**Library-matched metabolites in sprouts of germinating maize (Zea mays)**

Shoots emerging from sprouting maize seeds were sampled at the two later time points of a germination time course, without any microbial inoculation. Extracts were analysed by LC-MS/MS, and compounds were named by matching fragment spectra against public spectral libraries.

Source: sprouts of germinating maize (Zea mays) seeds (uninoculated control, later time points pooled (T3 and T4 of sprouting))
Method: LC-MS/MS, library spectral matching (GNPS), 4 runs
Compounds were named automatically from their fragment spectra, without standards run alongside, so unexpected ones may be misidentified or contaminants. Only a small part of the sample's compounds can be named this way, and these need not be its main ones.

| compound | runs seen in |
| --- | --- |
| N-Acetylproline | 4/4 |
| 3,4-Dimethoxycinnamic acid | 3/4 |
| Feruloylputrescine | 3/4 |
| Pantothenic acid | 3/4 |
| Lumichrome | 2/4 |

Phenylpropanoid derivatives, feruloylputrescine and 3,4-dimethoxycinnamic acid, appear alongside pantothenic acid (vitamin B5) and lumichrome, a riboflavin degradation product. Spectral matching cannot always tell closely related cinnamic acid isomers apart.